Title: COPB1, Coatomer subunit beta, Canis lupus

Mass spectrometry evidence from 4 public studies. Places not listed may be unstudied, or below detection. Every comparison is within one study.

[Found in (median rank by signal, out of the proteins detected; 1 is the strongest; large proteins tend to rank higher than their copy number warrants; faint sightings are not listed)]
endothelial colony-forming cells; rank 660 of 7200 (1 study)
mammary tumor; rank 420 of 2000 (1 study)

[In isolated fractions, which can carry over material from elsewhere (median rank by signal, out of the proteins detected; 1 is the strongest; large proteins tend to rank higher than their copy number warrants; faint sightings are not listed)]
jejunum, mucus; rank 380 of 3500 (1 study)
duodenum, mucus; rank 480 of 3300 (1 study)
distal colon, mucus; rank 540 of 3600 (1 study)
ileum, mucus; rank 520 of 3100 (1 study)
proximal colon, mucus; rank 560 of 3200 (1 study)
dog uterine stromal cells, extracellular vesicles; rank 580 of 2200 (1 study)